## Cavia porcellus Acetyltransferase component of pyruvate dehydrogenase complex (DLAT)

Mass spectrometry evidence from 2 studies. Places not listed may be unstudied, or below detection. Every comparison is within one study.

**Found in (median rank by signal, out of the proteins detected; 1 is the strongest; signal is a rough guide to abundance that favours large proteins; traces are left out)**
- retina	no. 540 of 6600 (1 study)
- sclera	no. 740 of 6100 (1 study)
- cochlea	no. 410 of 1300 (1 study)
- choroid	no. 970 of 6700 (1 study)